## Chlorocebus sabaeus Endoplasmic reticulum resident protein 29 (ERP29)

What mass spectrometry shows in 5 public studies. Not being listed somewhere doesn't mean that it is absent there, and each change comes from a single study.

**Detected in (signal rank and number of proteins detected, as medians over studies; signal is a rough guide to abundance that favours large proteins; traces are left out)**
COS-7 cells: #380 of 7900 (1 study)
Vero E6 cells (Chlorocebus sabaeus with Severe acute respiratory syndrome coronavirus 2): #670 of 4300 (4 studies, 280 to 2100)
Vero E6 cells: #1700 of 5100 (2 studies, 870 to 2500)